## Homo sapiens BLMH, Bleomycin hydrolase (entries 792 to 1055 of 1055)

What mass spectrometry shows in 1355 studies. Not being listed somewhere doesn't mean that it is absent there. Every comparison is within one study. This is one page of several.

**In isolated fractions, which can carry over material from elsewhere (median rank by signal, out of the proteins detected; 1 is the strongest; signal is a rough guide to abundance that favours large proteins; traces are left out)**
• stromal vascular fraction, extracellular vesicles  #74 of 390 (1 study)
• cingulate gyrus, sarkosyl-insoluble fraction  #150 of 1100 (1 study)
• skin, cellular extract  #170 of 1500 (1 study)
• skin, soluble ECM extract  #120 of 700 (1 study)
• mesenchymal stromal cells, extracellular vesicles  #220 of 2200 (1 study)
• Brodmann area 39 cortex, sarkosyl-insoluble fraction  #170 of 1200 (1 study)
• iPSC-derived cardiomyocytes, culture medium  #190 of 1500 (1 study)
• K562 cells, lysosomes  #320 of 3700 (1 study)
• LNCaP cells, extracellular vesicles  #320 of 3800 (1 study)
• RKO cells, culture medium  #260 of 2200 (1 study)
• HL-60 cells, SMA-resistant membranes  #210 of 1400 (1 study)
• THP-1 cells, culture medium  #260 of 2000 (1 study)
• K562 cells, lysosomal insoluble fraction  #360 of 3600 (1 study)
• PLB-985 cells, extracellular vesicles (Homo sapiens with Aspergillus fumigatus)  #240 of 1500 (1 study)
• HEK293 cells, cytosol  #360 of 3500 (1 study)
• SW480 cells, culture medium  #440 of 5100 (1 study)
• RPE1 cells, DNA-protein cross-links  #290 of 2200 (1 study)
• blood, depleted of abundant proteins  #210 of 1100 (1 study)
• OMM2.5 cells, extracellular vesicles  #260 of 1600 (1 study)
• spinal microtissues, culture medium  #190 of 830 (1 study)
• fibroblasts, cytosol (Homo sapiens with Murine respirovirus)  #510 of 5900 (1 study)
• MCF-7 cells, culture medium  #160 of 580 (1 study)
• LS1034 cells, culture medium  #510 of 5700 (1 study)
• MHCC97L cells, culture medium  #230 of 1100 (1 study)
• fibroblasts, cytosol  #550 of 6100 (1 study)
• Huh7 cells, cytoplasm  #570 of 5700 (1 study)
• A549 cells, late endosomes (Homo sapiens with Influenza A virus)  #660 of 7200 (1 study)
• pancreatic ductal adenocarcinoma cells, secretome  #440 of 3100 (1 study)
• colorectal cancer cell lines, culture medium  #520 of 4100 (1 study)
• H1703 cells, culture medium  #270 of 1100 (1 study)
• HUVEC, culture medium  #460 of 3100 (1 study)
• glioblastoma cells, culture medium  #410 of 2300 (2 studies, 330 to 480)
• platelets, secretome  #370 of 1900 (1 study)
• HCT116 cells, culture medium  #420 of 2400 (2 studies, 340 to 500)
• MHCCLM3 cells, extracellular vesicles  #330 of 1500 (1 study)
• MDA-MB-231 cells, culture medium  #460 of 2800 (2 studies, 450 to 480)
• brain, extracellular vesicles  #430 of 2400 (2 studies, 340 to 520)
• pancreatic cancer cell lines, culture medium  #570 of 4100 (1 study)
• stomach, ultrafiltrate below 10 kDa  #370 of 1700 (1 study)
• KM12L4a cells, culture medium  #470 of 2700 (1 study)
• HepG2 cells, mitochondria  #370 of 1700 (1 study)
• K562 cells, NP-40-soluble fraction  #670 of 5400 (1 study)
• HEK293F cells, cytosol  #490 of 2900 (1 study)
• fibroblasts, culture medium  #380 of 1700 (1 study)
• apoptotic bodies, extracellular vesicles  #440 of 2200 (1 study)
• HD-MB03 cells, nucleus  #430 of 2200 (1 study)
• U2OS cells, SDS-insoluble fraction  #300 of 1000 (1 study)
• HEK293T cells, gel filtration complex fractions  #380 of 1500 (1 study)
• blood plasma, depleted of abundant proteins  #430 of 1900 (6 studies, 54 to 850)
• red blood cells, membranes  #330 of 1100 (1 study)
• lung cancer cell lines, culture medium  #650 of 4100 (1 study)
• Jurkat cells, SMA-resistant membranes  #390 of 1500 (1 study)
• MEG-01 cells, secretome  #510 of 2300 (1 study)
• foreskin fibroblasts, cytoplasm  #820 of 5900 (1 study)
• cancer-associated fibroblasts, culture medium  #690 of 4100 (1 study)
• spinal cord, synaptoneurosomes  #800 of 5500 (1 study)
• SUIT-2 cells, culture medium  #470 of 1900 (1 study)
• HCT116 cells, cytoplasm  #620 of 3200 (1 study)
• angular gyrus, sarkosyl-insoluble fraction  #950 of 7500 (1 study)
• HEK293 cells, culture medium  #480 of 1900 (2 studies, 220 to 750)
• bronchoalveolar lavage fluid, depleted of abundant proteins  #460 of 1700 (1 study)
• retina, lysis buffer extract  #760 of 4400 (1 study)
• PLB-985 cells, extracellular vesicles  #440 of 1500 (1 study)
• kidney organoids, cellular fraction  #730 of 4100 (1 study)
• HEK293T cells, microsomes  #920 of 6400 (1 study)
• BLaER1 cells, chromatin  #840 of 4800 (1 study)
• HEK293T cells, REEP5-positive ER membrane vesicles  #750 of 3700 (1 study)
• Caco-2 cells, culture medium  #580 of 2200 (1 study)
• Man-13 embryonic stem cells, culture medium  #600 of 2300 (1 study)
• brain white matter, myelin  #850 of 4600 (1 study)
• PC-3 cells, extracellular vesicles  #760 of 3600 (1 study)
• Expi293F cells, extracellular vesicles  #680 of 2900 (1 study)
• HEK293T cells, extracellular vesicles  #590 of 2100 (2 studies, 590 to 600)
• engineered vascular tissue, soluble extract  #1200 of 8100 (1 study)
• iPSC-derived cardiac fibroblast matrix, decellularized extracellular matrix  #980 of 5700 (1 study)
• HBEC34-KT cells, culture medium  #930 of 5000 (1 study)
• HCT116 cells, membranes  #820 of 3800 (1 study)
• KG-1a cells, SMA-resistant membranes  #690 of 2700 (1 study)
• LoVo cells, culture medium  #620 of 2100 (1 study)
• myotubes, culture medium  #700 of 2500 (1 study)
• PANC-1 cells, culture medium  #760 of 2800 (1 study)
• 3D bone model, culture medium  #680 of 2300 (1 study)
• Jurkat cells, extracellular vesicles  #960 of 4600 (1 study)
• HEK293 cells, soluble fraction  #940 of 4300 (1 study)
• HEK293T cells, lysosomes  #740 of 2600 (1 study)
• iPSC-derived motor neurons, synaptosomes  #840 of 3300 (1 study)
• MIA PaCa-2 cells, culture medium  #740 of 2500 (1 study)
• A549 cells, early endosomes (Homo sapiens with Influenza A virus)  #1300 of 7400 (1 study)
• white matter, extracellular vesicles  #960 of 3500 (1 study)
• MDA-MB-231 cells, cytosol  #1100 of 4200 (1 study)
• foreskin fibroblasts, nucleus  #1200 of 4500 (1 study)
• retina, RIPA buffer extract  #1200 of 4600 (1 study)
• hippocampus, RIPA buffer extract  #1200 of 4200 (1 study)
• LAPC-4 cells, extracellular vesicles  #1500 of 5600 (1 study)
• IMR-90 cells, soluble fraction  #1800 of 7100 (1 study)

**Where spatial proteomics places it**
• cytosol  U2OS cells, HEK293 cells, SGBS adipocytes, iNeurons, iPSC-CMs, CFBE41o- cells, A549 cells

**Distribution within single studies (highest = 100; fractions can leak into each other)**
• biliary tract cancer cell lines 100, haematopoietic and lymphoid cancer cell lines 80, kidney cancer cell lines 74, pleura cancer cell lines 68, down to autonomic ganglia cancer cell lines 30
• HBMEC/ciB cells plasma membrane 100, HBMEC/ciB cells crude membranes 88, hCMEC/D3 cells crude membranes 43, hCMEC/D3 cells plasma membrane 33
• SK-BR-3 cells 100, LCC2 cells 58, HCC1569 cells 50, HCC1937 cells 44, down to HCC70 cells 23
• HCC38 cells 100, T47D cells 79, MDA-MB-157 cells 71, CAL-51 cells 65, down to BT-20 cells 31
• SQ20B cells 100, SCC61 cells 35
• RKO cells 100, induced pluripotent stem cells 51, HT-29 cells 22
• ME-1 cells 100, KG-1a cells 81, RS4;11 cells 75, SET-2 cells 75, down to U-937 cells 3
• A375 cells 100, SK-MEL-1 cells 60, SH-4 cells 52, RPMI-7951 cells 49, down to SK-MEL-3 cells 34
• COR-L24 cells 100, TT cells 29, KYSE-270 cells 17, SU.86.86 cells 2
• 2102Ep cells 100, embryonic stem cells 91, foreskin fibroblasts 6
• Jurkat cells 100, HEK293T cells 80, SK-N-AS cells 40, CAL-33 cells 38
• Huh7 cells 100, HuH-6 cells 73, Hep3B cells 62, HuH-1 cells 62, down to SNU-387 cells 32
• K562 cells 100, LPS141 cells 70, NCI-H1975 cells 67, A431 cells 65, down to MCF7 cells 20
• SW1990 cells 100, AsPC-1 cells 63, PANC-1 cells 36, MIA PaCa-2 cells 36, down to HPAC cells 32
• Huh7 cells 100, Huh-6 cells 72, Hep3B cells 62, HuH-1 cells 62, down to SNU-387 cells 31
• fractions of blood plasma: extracellular vesicles 100, whole 97, depleted of abundant proteins 33
• PANC-1 and stellate cell co-culture 100, PANC-1 cells 91, pancreatic stellate cells 50
• PANC-1 cells 100, PANC-1 and stellate cell co-culture 72, pancreatic stellate cells 16
• SK-OV-3 cells 100, A2780 cells 68, IGROV1 cells 44, NIH:OVCAR-3 cells 40, down to CaOV3 cells 12
• red blood cells 100, bone marrow reticulocytes 33, reticulocytes 29
• fractions of neural stem cells: cytosol 100, whole 87, nucleus 11
• fractions of MDA-MB-231 cells: large extracellular vesicles 100, motile vesicles 49, blebbisomes 37, small extracellular vesicles 14

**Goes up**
• human A1847 ovarian cancer cells; thalidomide-degrader-resistant vs parental: 1.7x (n=4)
• human A549 lung carcinoma cells; PRDX6 knockdown vs control siRNA, both with 4 Gy ionizing radiation: 2.2x (n=3)
• albumin-depleted amniotic fluid from pregnant women; about 26 weeks vs about 20 weeks of gestation: 1.5x (n=7)
• albumin-depleted amniotic fluid from pregnant women; about 31-33 weeks vs about 20 weeks of gestation: 1.8x (n=7)
• extracellular vesicles isolated from human amniotic fluid; term vs second trimester gestation: 14x (n=6)
• primary B cells isolated from human peripheral blood and cultured; EBV infection (2 days) vs uninfected: 1.4x (n=3)
• primary B cells isolated from human peripheral blood and cultured; EBV infection (4 days) vs uninfected: 2x (n=3)
• primary B cells isolated from human peripheral blood and cultured; EBV infection (7 days) vs uninfected: 2.2x (n=3)
• primary B cells isolated from human peripheral blood and cultured; EBV infection (14 days) vs uninfected: 2.1x (n=3)
• primary B cells isolated from human peripheral blood and cultured; EBV infection (28 days) vs uninfected: 1.9x (n=3)
• chromatin fraction of human BLaER1 cells; 24 h after induction vs uninduced, both DMSO vehicle: 1.9x (n=3)
• surgically resected breast tissue from patients with triple-negative breast cancer; triple-negative breast tumor vs matched adjacent non-tumor tissue: 1.6x (n=9)
• human Calu-3 cells; SARS-CoV-2 infection (24 h) vs mock: 1.7x (n=3)
• engineered cardiac microtissues from human embryonic stem cell-derived cardiomyocytes and fibroblasts; hESC-macrophage engraftment vs no macrophages, day 3: 1.6x (n=7)
• cerebrospinal fluid from human patients; subarachnoid hemorrhage vs control: 1.6x (n=4)
• primary chronic lymphocytic leukemia B cells from peripheral blood of patients, cultured ex vivo; 96 h after BCR stimulation vs before stimulation: 1.5x (n=6)
• 10-week cortical organoids differentiated from human induced pluripotent stem cells vs human induced pluripotent stem cells (UCLiOO017-A-1 line); cortical organoids (IDMA medium) vs undifferentiated iPSCs: 2x (n=3)
• 10-week cortical organoids differentiated from human induced pluripotent stem cells vs human induced pluripotent stem cells (UCLiOO017-A-1 line); cortical organoids (BrainPhys medium) vs undifferentiated iPSCs: 2.5x (n=3)
• human neocortex-derived neuroepithelial stem cell cultures; 30 days of differentiation vs undifferentiated stem cells: 2.5x (n=3)
• human neocortex-derived neuroepithelial stem cell cultures; 60 days of differentiation vs undifferentiated stem cells: 2.2x (n=3)
• human neocortex-derived neuroepithelial stem cell cultures; 120 days of differentiation vs undifferentiated stem cells: 1.7x (n=2)
• conditioned medium of human DiFi colorectal cancer cells; 3D bioreactor vs 2D plate culture, exomeres: 2.1x (n=3)
• human gingival fibroblasts cultured in vitro; HSV-1 infection 72 h vs 0 h: 1.5x (n=3)
• human HCT116 colorectal cancer cells; BRG1 knockout after 8 months vs early time point: 1.4x (n=2)
• mitoplasts from human HEK293 cells; ATPAF1, ATPAF2 and FMC1 triple knockout vs wild type: 1.7x (n=2)
• human HEK293T cells; MG132 vs DMSO in cysteine-free medium: 2.4x (n=4)
• human hiPSC-derived Ngn2-induced neurons vs human hiPSCs; Ngn2-induced neurons (18 days) vs hiPSCs: 2.1x (n=2)
• human iPSC-derived NGN2-induced glutamatergic neurons; differentiation time point 10 vs time point 1: 2.6x (n=2)
• H9 human embryonic stem cells differentiating into induced neurons by NGN2 induction; day 2 vs day 0 of neuronal differentiation: 1.8x (n=2)
• H9 human embryonic stem cells differentiating into induced neurons by NGN2 induction; day 4 vs day 0 of neuronal differentiation: 1.9x (n=2)
• H9 human embryonic stem cells differentiating into induced neurons by NGN2 induction; day 6 vs day 0 of neuronal differentiation: 1.8x (n=2)
• H9 human embryonic stem cells differentiating into induced neurons by NGN2 induction; day 8 vs day 0 of neuronal differentiation: 1.6x (n=2); this study has 2 more such comparisons
• human iPSC-derived NGN2-induced glial-free excitatory neurons (igNeurons) differentiated from iPSCs; 9 days of differentiation vs undifferentiated iPSCs: 2.2x (n=3)
• human iPSC-derived cells carrying doxycycline-inducible NGN2, cultured feeder-free; day 7 of neuronal induction vs undifferentiated iPSCs: 2.7x (n=3)
• human iPSC-derived cells carrying doxycycline-inducible NGN2, cultured feeder-free; day 14 of neuronal induction vs undifferentiated iPSCs: 1.9x (n=3)
• human induced pluripotent stem cells 201B7 vs human dermal fibroblasts HDF1388 in culture; iPSC 201B7 vs parental dermal fibroblasts: 3.5x (n=3)
• decellularized extracellular matrix deposited by iPSC-derived cardiac fibroblasts; pro-fibrotic conditions (no bFGF, higher seeding density) vs control (bFGF): 4.2x (n=3)
• human KOLF2.1J iPSCs differentiated into neurons in culture; day 3 of neuronal differentiation vs undifferentiated iPSCs: 3.3x (n=5)
• human KOLF2.1J iPSCs differentiated into neurons in culture; day 7 of neuronal differentiation vs undifferentiated iPSCs: 4.2x (n=5)
• human KOLF2.1J iPSCs differentiated into neurons in culture; day 10 of neuronal differentiation vs undifferentiated iPSCs: 6.5x (n=5)
• human KOLF2.1J iPSCs differentiated into neurons in culture; day 14 of neuronal differentiation vs undifferentiated iPSCs: 6.6x (n=5); this study has 2 more such comparisons
• human NGN3-inducible iPSC-derived neurons (NGN3m line) differentiated in culture; day 3 vs day 0 of doxycycline-induced NGN3 differentiation: 2.4x (n=3)
• immortalized human KM155C25 skeletal muscle satellite cells; differentiation day 4 (96 h) vs proliferating myoblasts (day -1): 1.4x (n=3)
• human LM3 hepatocellular carcinoma cells; MALAT1 knockdown vs negative control: 2x (n=3)
• early-stage non-small cell lung cancer tumours; large cell neuroendocrine carcinoma vs adenocarcinoma: 1.3x (n=10)
• laser-microdissected cells from FFPE lymph node tissue of a patient with composite lymphoma; classical Hodgkin lymphoma cells vs germinal centre B cells: 4.2x (n=4, technical repeats)
• human MDA-MB-231 breast cancer cells vs human MCF-10A breast epithelial cells; MDA-MB-231 triple-negative breast cancer cells vs non-tumorigenic MCF-10A cells: 2.1x (n=9)
• human MM.1S multiple myeloma cells; E14 (1 µM, 18 h) vs DMSO: 1.7x (n=4)
• 3D neural stem cell spheroids derived from human SBAD2 iPSCs by neural induction vs human SBAD2 induced pluripotent stem cells; day 21 neural stem cells vs day 0 iPSCs: 1.8x (n=5)
• orthotopic tumours from human VCaP prostate cancer cells grown in the prostate of male nude mice; castration-resistant VCaP-CR vs hormone-naive VCaP tumours: 2.1x (n=3)
• human erythrocytes isolated from peripheral blood vs human circulating reticulocytes isolated from peripheral blood; erythrocytes vs circulating reticulocytes: 3.6x (n=4)
• human SH-SY5Y neuroblastoma cells; heterozygous USP7 knockout vs wild type, undifferentiated: 1.8x (n=3)
• human SH-SY5Y neuroblastoma cells; differentiated vs undifferentiated, wild type: 7x (n=3)
• skin tape strips from adults with moderate-to-severe atopic dermatitis, abrocitinib arm; abrocitinib 4 weeks vs before treatment, lesional skin: 2.9x (n=11)
• sonicate fluid from arthroplasty components removed at revision surgery from people; periprosthetic joint infection vs non-infectious arthroplasty failure: 2.1x (n=24)
• human SUM159 breast cancer cells; MZ1-resistant vs parental: 1.8x (n=4)
• laser-microdissected grey matter of temporal cortex from human post-mortem brain; semantic dementia vs non-demented controls: 1.5x (n=22)
• post-mortem middle temporal lobe grey matter from human donors; early-onset Alzheimer's disease vs age-matched cognitively unimpaired younger controls: 1.8x (n=11)
• formalin-fixed paraffin-embedded testis biopsies from men with azoospermia; Sertoli cell only syndrome vs obstructive azoospermia with normal spermatogenesis: 3.8x (n=9)
• tissue-engineered human veins; reconditioning with whole blood vs decellularized: 1.4x (n=15)

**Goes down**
• human bone marrow-derived mesenchymal stromal cells expanded in culture; adipogenic differentiation (14 days) vs undifferentiated: 2.8x (n=5)
• conditioned basal media from primary human coronary artery smooth muscle cells; wild-type anastellin (30 µM, 24 h) vs untreated: 2x (n=3)
• conditioned basal media from primary human coronary artery smooth muscle cells; L37AY40A mutant anastellin (30 µM, 24 h) vs untreated: 1.6x (n=3)
• esophageal biopsies from people; active eosinophilic esophagitis vs controls without active disease: 1.6x (n=15)
• human HCT116 colon cancer cells; 40 µM berberine vs DMSO control: 2.1x (n=3, technical repeats)
• human HCT116 colorectal cancer cells; CSC-enriched spheroids in serum-free 3D culture vs adherent parental cells in serum-containing medium: 8.8x (n=3)
• human HFF-1 foreskin fibroblasts; HCMV infection (48 h) vs mock, in wild-type cells: 1.5x (n=4)
• human HFFF-TERT fibroblasts; MG132 (from 2 h after infection) vs no MG132, in vaccinia virus infection at 12 h: 1.4x (n=3)
• secreted proteins in serum-free conditioned medium of human HS-5 bone marrow stromal cells; LYN knockout vs wild type: quantified only in LYN WT (n=3)
• human Hs578T breast cancer cells; CD44 siRNA knockdown vs control: 1.3x (n=3)
• infrarenal abdominal aorta tissue from human adults; aneurysm tissue without thrombus vs control aorta: 1.9x (n=5)
• laser-microdissected inner epidermis (excluding stratum corneum) of human skin biopsies; lesional psoriasis skin vs healthy control skin: 2x (n=8)
• human NGN3-inducible iPSC-derived neurons (NGN3m line) differentiated in culture; day 5 vs day 3 of doxycycline-induced NGN3 differentiation: 1.7x (n=3)
• human Ff-I01 iPSCs differentiated into hepatocyte-like cells in 2D culture; day 4 of differentiation vs day 0 iPSCs: 1.4x (n=2)
• human Ff-I01 iPSCs differentiated into hepatocyte-like cells in 2D culture; day 7 of differentiation vs day 0 iPSCs: 3x (n=3)
• human Ff-I01 iPSCs differentiated into hepatocyte-like cells in 2D culture; day 9 of differentiation vs day 0 iPSCs: 1.6x (n=3)
• human Ff-I01 iPSCs differentiated into hepatocyte-like cells in 2D culture; day 21 of differentiation vs day 0 iPSCs: 1.5x (n=3)
• human K562 chronic myeloid leukemia cells and their imatinib-resistant derivative ImR; imatinib-resistant ImR vs parental K562, both drug-free: 1.3x (n=4)
• fresh-frozen tumour tissue from patients with liver or bile duct cancers; hepatocellular carcinoma vs intrahepatic cholangiocarcinoma on normal liver: 5.6x (n=6)
• human LNCaP prostate cancer cells vs human RWPE-1 benign prostate epithelial cells; LNCaP prostate cancer cells vs benign RWPE-1 cells, both in MEM: 1.8x (n=3)
• membrane proteins from human lung adenocarcinoma cell lines; CL1-5 cell line vs CL1-0 cell line: 1.6x (n=3)
• human MDA-MB-231 breast cancer cells; palbociclib (7 days) vs DMSO, in serum-containing medium: 1.4x (n=2)
• human MDA-MB-231 triple-negative breast cancer cells; radioresistant vs parental (radiosensitive): 1.6x (n=3)
• human OMM2.5 uveal melanoma cells expressing Cas9 with a doxycycline-inducible CDS2 sgRNA; doxycycline-induced CDS2 knockout vs DMSO vehicle: 2.2x (n=3)
• formalin-fixed paraffin-embedded pancreas tissue from people; pancreatic ductal adenocarcinoma vs normal: 1.5x (n=9)
• human PC3 prostate cancer cells vs human RWPE-1 benign prostate epithelial cells; PC3 prostate cancer cells vs benign RWPE-1 cells, both in MEM: 4.4x (n=3)
• human ReNcell neural stem cells differentiated into neurons; day 18 vs day 0 of neuronal induction, 2D culture: 1.5x (n=2)
• human ReNcell neural stem cells differentiated into neurons; day 8 vs day 0 of neuronal induction, 3D culture: 1.6x (n=2)
• human ReNcell neural stem cells differentiated into neurons; day 18 vs day 0 of neuronal induction, 3D culture: 2.1x (n=2)
• full-thickness skin biopsies from leg wounds of healthy older adults; 2 days after wounding vs 1 day after wounding: 1.3x (n=14)
• full-thickness skin biopsies from leg wounds of healthy older adults; 7 days after wounding vs 1 day after wounding: 1.5x (n=14)
• culture supernatant of human THP-1 cells; TNF plus cycloheximide (4 h) vs before treatment: 1.8x (n=4)
• culture supernatant of human THP-1 cells; TNF plus cycloheximide (24 h) vs before treatment: 2.5x (n=4)
• tumour interstitial fluid from human skin tumour biopsies; squamous cell carcinoma vs basal cell carcinoma: 1.8x (n=7)
• human UM-Chor1 chordoma cells expressing Cas9; TBXT-inhibiting DARPin D4 vs control DARPin E3_5, both with non-targeting sgRNA: 1.7x (n=3)
• human UM-Chor1 chordoma cells expressing Cas9; TBXT-inhibiting DARPin D4 vs control DARPin E3_5, both with IGFBP3 knockout: 1.6x (n=3)

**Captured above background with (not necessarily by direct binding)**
• streptavidin pull-downs of biotinylated proteins from CD9-knockout human A549 lung epithelial cells; CD9-TurboID vs cytosolic TurboID, 30 min biotin: quantified only in CD9 uninfected 30 min (n=3)
• streptavidin pull-downs of biotinylated proteins from CD9-knockout human A549 lung epithelial cells; CD9-TurboID vs cytosolic TurboID, 240 min biotin: 4.3x (n=3)
• anti-V5 pull-downs from human COV318 ovarian cancer cells; V5-CT45 pull-down vs V5 alone: quantified only in COV318 V5-CT45 (n=3)
• immunoprecipitates from human embryonic stem cells; anti-RBPMS pull-down vs IgG control: quantified only in RBPMS IP (n=3)
• lysosome immunoprecipitates (LysoIP, HA-tagged) from patient-derived glioblastoma stem-like cells vs FLAG-tag control immunoprecipitates from patient-derived glioblastoma stem-like cells; HA lysosome IP vs FLAG control IP, both DMSO-treated: 4.4x (n=4)
• lysosome immunoprecipitates (LysoIP, HA-tagged) from patient-derived glioblastoma stem-like cells vs FLAG-tag control immunoprecipitates from patient-derived glioblastoma stem-like cells; HA lysosome IP vs FLAG control IP, both mepazine-treated: 3.4x (n=4)
• streptavidin pull-downs from human HCT116 cells; ZC3H4-TurboID pull-down vs wild-type control pull-down: 4.2x (n=5)
• streptavidin pull-downs of probe-labeled proteins from HEK293 cell lysate; 10 µM P4:30 probe vs DMSO without probe: 2.5x (n=4, technical repeats)
• anti-HA immunoprecipitates from human HEK293 Flp-In T-REx FAM136A knockout cells grown on glucose; HA-CCDC127 pull-down vs mock, both in FAM136A knockout cells: 2.5x (n=4)
• lysosome immunoprecipitations from human 293T cells expressing tagged TMEM192; TMEM192-3xHA vs TMEM192-2xFLAG IP, in parental cells: 87x (n=4)
• lysosome immunoprecipitations from human 293T cells expressing tagged TMEM192; TMEM192-3xHA vs TMEM192-2xFLAG IP, in TECPR2 mutant cells: 73x (n=4)
• streptavidin pull-downs of newly synthesized extracellular matrix proteins from human NCI-H358 lung carcinoma cell tumoroids; Ac4GalNAz-labelled pull-down vs vehicle (DMSO) pull-down: quantified only in tumoroid Ac4GalNAz (n=4)
• anti-mesothelin immunoprecipitates from human NOMO-1 acute myeloid leukemia cells; MSLN immunoprecipitation in wild-type vs MSLN knockout cells: 2.7x (n=5)

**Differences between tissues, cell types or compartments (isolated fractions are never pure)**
• Homo sapiens; embryonal carcinoma cells vs foreskin fibroblasts: 15x higher (n=3)
• Homo sapiens A549 cells; late vs early endosomes, infected without amphotericin B: 2.5x higher (n=3)
• Homo sapiens extracellular vesicles; adipocyte-fraction EVs vs stromal vascular fraction EVs: 3.9x lower (n=11)
• Homo sapiens blood plasma; extracellular vesicles vs neat plasma: 3x lower (n=2, technical repeats)
• extracellular vesicles isolated by density gradient from postmortem brain tissue of individuals with Alzheimer's disease; density fraction 4 (endo-lysosomal-enriched EVs) vs fraction 1 (plasma membrane-enriched EVs): 2x lower (n=8)
• extracellular vesicles isolated by density gradient from postmortem brain tissue of individuals with Alzheimer's disease; density fraction 7 (mitochondria-enriched EVs) vs fraction 4 (endo-lysosomal-enriched EVs): 2.2x lower (n=8)
• extracellular vesicles isolated by density gradient from postmortem brain tissue of individuals with Alzheimer's disease; density fraction 8 vs fraction 1: 3.2x lower (n=5)
• washed milk fat globules from human breast milk; milk fat globule membrane fraction vs intact milk fat globules: 3.1x lower (n=12)
• Homo sapiens CD4+ T cells; nucleus vs cytosol, resting cells: 3.8x lower (n=3)
• Homo sapiens CD4+ T cells; membrane/organelle fraction vs cytosol, resting cells: 2.8x lower (n=3)
• Homo sapiens cerebrospinal fluid; extracellular vesicles vs input CSF: 8.9x higher (n=2, technical repeats)
• Homo sapiens cultured cells; nucleus vs cytoplasm in mock-infected cells: 7.3x lower (n=4)
• conditioned medium of human DiFi colorectal cancer cells; exomeres vs extracellular vesicle pellet, 2D culture: quantified only in Exomere 2D (n=3)
• conditioned medium of human DiFi colorectal cancer cells; supermeres vs extracellular vesicle pellet, 2D culture: quantified only in Supermere 2D (n=3)
• conditioned medium of human DiFi colorectal cancer cells; exomeres vs extracellular vesicle pellet, 3D culture: 6.7x higher (n=3)
• Homo sapiens; embryonic stem cells vs foreskin fibroblasts: 14x higher (n=3)
• laser-capture microdissected formalin-fixed lung tissue from humans; fibroblastic foci vs IPF alveoli: 2.5x lower (n=12)
• Homo sapiens plasma membrane; HBMEC/ciB vs hCMEC/D3 plasma membrane: 2.8x higher (n=3)
• Homo sapiens HEK293F cells; nuclear fraction vs cytoplasmic fraction: 15x lower (n=4)
• Homo sapiens; HT-29 cells vs iPSCs: 2.3x lower (n=3)
• Homo sapiens; Huh-7 Lunet hepatoma cells vs HEK293 cells: 1.8x higher (n=4)
• Homo sapiens; KURAMOCHI vs CAOV3 cells: 2.9x higher (n=6)
• Homo sapiens; MCF-7 vs HEK293 cells: 11x lower (n=3)
• extracellular vesicles from human MDA-MB-231 breast cancer cells; MoVes vs small EVs: 3.6x higher (n=3)
• human neural stem cells; nucleus vs whole cell input: 6.3x lower (n=4)
• human neural stem cells; nucleus vs cytosol: 7.4x lower (n=4)
• Homo sapiens; hSYN1::dTomato+ neurons vs SOX2::EGFP+ progenitors at day 40: 1.3x higher (n=3)
• Homo sapiens; stroma vs tumor epithelium: 2.1x higher (n=15)
• Homo sapiens; PC3 vs 22RV1 cells, both vehicle controls in full medium: 4.1x lower (n=2)
• Homo sapiens; regulatory T cells vs conventional CD4+ T cells: 1.5x lower (n=3)
• Homo sapiens; RKO cells vs iPSCs: 1.9x higher (n=3)
• laser-microdissected formalin-fixed post-mortem human brain tissue; white matter vs cortex in control brain: 2x higher (n=3)

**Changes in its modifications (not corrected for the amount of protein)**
• K10 acetylation (Q13867): human HAP1 cells; HDAC3 knockout with catalytically inactive HDAC3 vs wild type: 1.7x lower (n=3)
• K244 acetylation (Q13867): human HAP1 cells; HDAC3 knockout with catalytically inactive HDAC3 vs wild type: 1.8x lower (n=3)
• K309 acetylation (Q13867): human HAP1 cells; HDAC3 knockout with catalytically inactive HDAC3 vs wild type: 1.5x lower (n=3)
• K310 acetylation (Q13867): human HAP1 cells; HDAC3 knockout with catalytically inactive HDAC3 vs wild type: 1.5x lower (n=3)
• K68 acetylation (Q13867): human HAP1 cells; HDAC3 knockout with catalytically inactive HDAC3 vs wild type: 1.4x lower (n=3)